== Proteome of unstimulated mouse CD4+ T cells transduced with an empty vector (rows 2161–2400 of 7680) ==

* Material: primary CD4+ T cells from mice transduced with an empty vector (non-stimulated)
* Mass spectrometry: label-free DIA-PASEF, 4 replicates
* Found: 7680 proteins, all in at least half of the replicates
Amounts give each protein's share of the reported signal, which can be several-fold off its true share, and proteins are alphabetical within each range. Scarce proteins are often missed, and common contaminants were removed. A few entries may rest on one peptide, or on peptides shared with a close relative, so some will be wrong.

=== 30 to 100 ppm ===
* Abcb7 Iron-sulfur clusters transporter ABCB7, mitochondrial
* Aco1 Cytoplasmic aconitate hydratase
* Ada Adenosine deaminase
* Ago2 Protein argonaute-2
* Ak4 Adenylate kinase 4, mitochondrial
* Apmap Adipocyte plasma membrane-associated protein
* Appl1 DCC-interacting protein 13-alpha
* Arfip1 Arfaptin-1
* Arfip2 Arfaptin-2
* Arhgap25 Rho GTPase-activating protein 25
* Arhgap4 Rho GTPase activating protein 4
* Arid1a AT-rich interactive domain-containing protein 1A
* Arl2 ADP-ribosylation factor-like protein 2
* Arl5c ADP-ribosylation factor-like protein 5C
* Arl6ip4 ADP-ribosylation factor-like protein 6-interacting protein 4
* Ash2l Set1/Ash2 histone methyltransferase complex subunit ASH2
* Atg16l1 Autophagy-related protein 16-1
* Atg3 Ubiquitin-like-conjugating enzyme ATG3
* Atp6v0d1 V-type proton ATPase subunit d 1
* Bccip BRCA2 and CDKN1A-interacting protein
* Bcl11b B-cell lymphoma/leukemia 11B
* Bms1 BMS1 homolog, ribosome assembly protein (Yeast)
* C4b Complement C4-B
* Casp6 Caspase-6
* Cc2d1b Coiled-coil and C2 domain-containing protein 1B
* Ccdc12 Coiled-coil domain-containing protein 12
* Ccdc50 Coiled-coil domain-containing protein 50
* Ccdc9 Coiled-coil domain-containing protein 9
* Cdca7l Cell division cycle-associated 7-like protein
* Cdk7 Cyclin-dependent kinase 7
* Cep350 Centrosome-associated protein 350
* Cers2 Ceramide synthase 2
* Chmp1a Charged multivesicular body protein 1a
* Cirbp Cold-inducible RNA-binding protein
* Clpp ATP-dependent Clp protease proteolytic subunit, mitochondrial
* Cltb Clathrin light chain B
* Commd2 COMM domain-containing protein 2
* Copz1 Coatomer subunit zeta-1
* Cox7c Cytochrome c oxidase subunit 7C, mitochondrial
* Cpsf2 Cleavage and polyadenylation specificity factor subunit 2
* Ctss Cathepsin S
* Cul1 Cullin-1
* Cyld Ubiquitin carboxyl-terminal hydrolase CYLD
* Dbr1 Lariat debranching enzyme
* Dctn1 Dynactin subunit 1
* Dhdds Dehydrodolichyl diphosphate synthase complex subunit Dhdds
* Dnaja3 DnaJ homolog subfamily A member 3, mitochondrial
* Dnajb6 DnaJ homolog subfamily B member 6
* Dock10 Dedicator of cytokinesis protein 10
* Dr1 Protein Dr1
* Dtd1 D-aminoacyl-tRNA deacylase 1
* Edc3 Enhancer of mRNA-decapping protein 3
* Eef1akmt1 EEF1A lysine methyltransferase 1
* Eif2b3 Eukaryotic translation initiation factor 2B, subunit 3
* Ephx1 Epoxide hydrolase 1
* Epsti1 Epithelial-stromal interaction protein 1
* Eri1 3'-5' exoribonuclease 1
* Esyt2 Extended synaptotagmin-2
* Exosc7 Exosome complex exonuclease RRP42
* Fga Fibrinogen alpha chain
* Foxp1 Forkhead box protein P1
* Ftsj3 pre-rRNA 2'-O-ribose RNA methyltransferase FTSJ3
* Galnt1 Polypeptide N-acetylgalactosaminyltransferase 1
* Galnt7 N-acetylgalactosaminyltransferase 7
* Gapvd1 GTPase-activating protein and VPS9 domain-containing protein 1
* Get3 ATPase GET3
* Gins3 DNA replication complex GINS protein PSF3
* Gmds GDP-mannose 4,6 dehydratase
* Gpd1l Glycerol-3-phosphate dehydrogenase 1-like protein
* Gtf2b Transcription initiation factor IIB
* H2bc3 Histone H2B type 1-B
* Helb DNA helicase B
* Hikeshi Protein Hikeshi
* Hmmr Hyaluronan mediated motility receptor
* Hsdl1 Inactive hydroxysteroid dehydrogenase-like protein 1
* Hypk Huntingtin-interacting protein K
* Ifit1 Antiviral innate immune response effector IFIT1
* Ighmbp2 Immunoglobulin mu binding protein 2
* Iigp1 Interferon-inducible GTPase 1
* Ipcef1 Interactor protein for cytohesin exchange factors 1
* Ipo4 Importin-4
* Ipo9 Importin-9
* Iqgap2 Ras GTPase-activating-like protein IQGAP2
* Irag2 Inositol 1,4,5-triphosphate receptor associated 2
* Isg15 Ubiquitin-like protein ISG15
* Ist1 IST1 homolog
* Isy1 Pre-mRNA-splicing factor ISY1 homolog
* Itgb3 Integrin beta-3
* Kdm1a Lysine-specific histone demethylase 1A
* Kgd4 Alpha-ketoglutarate dehydrogenase component 4
* Kif15 Kinesin-like protein KIF15
* Lactb2 Endoribonuclease LACTB2
* Ldah Lipid droplet-associated hydrolase
* Letm1 Mitochondrial proton/calcium exchanger protein
* Lgals9 Galectin-9
* Lig3 DNA ligase
* Lims1 LIM and senescent cell antigen-like-containing domain protein
* Lmna Prelamin-A/C
* Lrrc8c Volume-regulated anion channel subunit LRRC8C
* Macf1 Microtubule-actin crosslinking factor 1
* Malt1 Mucosa-associated lymphoid tissue lymphoma translocation protein 1 homolog
* Map2k4 Dual specificity mitogen-activated protein kinase kinase 4
* Mbd2 Methyl-CpG-binding domain protein 2
* Med14 Mediator of RNA polymerase II transcription subunit 14
* Metap1 Methionine aminopeptidase 1
* Mettl14 N(6)-adenosine-methyltransferase non-catalytic subunit METTL14
* Micos13 MICOS complex subunit MIC13
* Mob3a MOB kinase activator 3A
* Mpp7 MAGUK p55 subfamily member 7
* Mrpl22 Large ribosomal subunit protein uL22m
* Mrpl27 Large ribosomal subunit protein bL27m
* Mrpl39 Large ribosomal subunit protein mL39
* Mrpl41 Large ribosomal subunit protein mL41
* Mrpl43 Mitochondrial ribosomal protein L43
* Mrps15 Small ribosomal subunit protein uS15m
* Mrps16 Small ribosomal subunit protein bS16m
* Mrps30 Large ribosomal subunit protein mL65
* Ms4a4b Chandra protein
* Mtnd1 NADH-ubiquinone oxidoreductase chain 1
* Nab2 NGFI-A-binding protein 2
* Ncapd3 Condensin-2 complex subunit D3
* Ncoa3 Nuclear receptor coactivator
* Ncor2 Nuclear receptor co-repressor 2
* Ndufa5 NADH dehydrogenase [ubiquinone] 1 alpha subcomplex subunit 5
* Ndufa6 NADH dehydrogenase [ubiquinone] 1 alpha subcomplex subunit 6
* Ndufb9 NADH dehydrogenase [ubiquinone] 1 beta subcomplex subunit 9
* Ndufs4 NADH dehydrogenase [ubiquinone] iron-sulfur protein 4, mitochondrial
* Ndufs7 NADH dehydrogenase [ubiquinone] iron-sulfur protein 7, mitochondrial
* Nek7 Serine/threonine-protein kinase Nek7
* Nelfb Negative elongation factor B
* Nif3l1 NIF3-like protein 1
* Nipsnap3b Protein NipSnap homolog 3B
* Nob1 RNA-binding protein NOB1
* Noc4l Nucleolar complex protein 4 homolog
* Nol6 Nucleolar protein 6
* Nol8 Nucleolar protein 8
* Nol9 Polynucleotide 5'-hydroxyl-kinase NOL9
* Npepl1 Probable aminopeptidase NPEPL1
* Nras GTPase NRas
* Nt5dc1 5'-nucleotidase domain-containing protein 1
* Nt5e 5'-nucleotidase
* Nudcd1 NudC domain-containing protein 1
* Nup58 Nucleoporin p58/p45
* Nup88 Nuclear pore complex protein Nup88
* Oard1 ADP-ribose glycohydrolase OARD1
* Ogfr Opioid growth factor receptor
* Ogt UDP-N-acetylglucosamine--peptide N-acetylglucosaminyltransferase 110 kDa subunit
* Otulin Ubiquitin thioesterase otulin
* P4ha1 Prolyl 4-hydroxylase subunit alpha-1
* Paf1 RNA polymerase II-associated factor 1 homolog
* Papola Poly(A) polymerase alpha
* Parp9 Protein mono-ADP-ribosyltransferase PARP9
* Pbk Lymphokine-activated killer T-cell-originated protein kinase
* Pdcl3 Phosducin-like protein 3
* Pdpr Pyruvate dehydrogenase phosphatase regulatory subunit, mitochondrial
* Pepd Xaa-Pro dipeptidase
* Pigs GPI-anchor transamidase component PIGS
* Pkn1 Serine/threonine-protein kinase N1
* Plekha2 Pleckstrin homology domain-containing family A member 2
* Plekho2 Pleckstrin homology domain-containing family O member 2
* Pold2 DNA polymerase delta subunit 2
* Poldip2 Polymerase delta-interacting protein 2
* Polr2g DNA-directed RNA polymerase II subunit RPB7
* Ppig Peptidyl-prolyl cis-trans isomerase G
* Ppme1 Protein phosphatase methylesterase 1
* Ppp1r10 Serine/threonine-protein phosphatase 1 regulatory subunit 10
* Ppp1r11 E3 ubiquitin-protein ligase PPP1R11
* Ppp2cb Serine/threonine-protein phosphatase 2A catalytic subunit beta isoform
* Ppp6r3 Serine/threonine-protein phosphatase 6 regulatory subunit 3
* Prim2 DNA primase large subunit
* Prkaa1 5'-AMP-activated protein kinase catalytic subunit alpha-1
* Ptpn11 Tyrosine-protein phosphatase non-receptor type 11
* Pum1 Pumilio homolog 1
* Pum2 Pumilio RNA-binding family member 2
* Pum3 Pumilio homolog 3
* Pygl Glycogen phosphorylase, liver form
* Pzp Pregnancy zone protein
* Rabif Guanine nucleotide exchange factor MSS4
* Rad23a UV excision repair protein RAD23 homolog A
* Rbbp5 Retinoblastoma-binding protein 5
* Rbm28 RNA-binding protein 28
* Rbm6 RNA binding motif protein 6
* Rcl1 RNA 3'-terminal phosphate cyclase-like protein
* Rgs3 Regulator of G-protein signaling 3
* Ripk1 Receptor-interacting serine/threonine-protein kinase 1
* Rnf114 E3 ubiquitin-protein ligase RNF114
* Rpa3 Replication protein A 14 kDa subunit
* Rpia Ribose-5-phosphate isomerase
* Runx3 Runt-related transcription factor 3
* Scamp2 Secretory carrier-associated membrane protein 2
* Scrib Protein scribble homolog
* Sec24b Sec24 related gene family, member B (S. cerevisiae)
* Sec63 Translocation protein SEC63 homolog
* Selenot Thioredoxin reductase-like selenoprotein T
* Serpinb6 Serpin B6
* Serpinb9b R86
* Serpind1 Heparin cofactor 2
* Sf3b5 Splicing factor 3B subunit 5
* Sipa1 Signal-induced proliferation associated gene 1
* Skic8 Superkiller complex protein 8
* Slc25a13 Electrogenic aspartate/glutamate antiporter SLC25A13, mitochondrial
* Slc35b2 Adenosine 3'-phospho 5'-phosphosulfate transporter 1
* Snap29 Synaptosomal-associated protein 29
* Snrnp27 U4/U6.U5 small nuclear ribonucleoprotein 27 kDa protein
* Snx6 Sorting nexin-6
* Srpk2 SRSF protein kinase 2
* Stn1 CST complex subunit STN1
* Stxbp2 Syntaxin-binding protein 2
* Supt6h Transcription elongation factor SPT6
* Surf1 Surfeit locus protein 1
* Syne2 Nesprin-2
* Tbc1d15 TBC1 domain family member 15
* Tbcd Tubulin-specific chaperone D
* Them6 Protein THEM6
* Thoc1 THO complex subunit 1
* Tm9sf4 Transmembrane 9 superfamily member 4
* Tmed4 Transmembrane emp24 domain-containing protein 4
* Tmem214 Transmembrane protein 214
* Tnpo3 Transportin-3
* Tor1a Torsin-1A
* Tpd52 Tumor protein D52
* Txndc5 Thioredoxin domain-containing protein 5
* Uba3 NEDD8-activating enzyme E1 catalytic subunit
* Ube2a Ubiquitin-conjugating enzyme E2 A
* Ube2z Ubiquitin-conjugating enzyme E2 Z
* Ufd1 Ubiquitin recognition factor in ER-associated degradation protein 1
* Ugdh UDP-glucose 6-dehydrogenase
* Urod Uroporphyrinogen decarboxylase
* Usp25 Ubiquitin carboxyl-terminal hydrolase 25
* Utp11 Probable U3 small nucleolar RNA-associated protein 11
* Utp3 Something about silencing protein 10
* Vps26a Vacuolar protein sorting-associated protein 26A
* Vta1 Vacuolar protein sorting-associated protein VTA1 homolog
* Wdhd1 WD repeat and HMG-box DNA-binding protein 1
* Wdr75 WD repeat-containing protein 75
* Xpo6 Exportin-6
* Xpot Exportin-T
* Yipf5 Protein YIPF5
* Znf281 Zinc finger protein 281
* Zpr1 Zinc finger protein ZPR1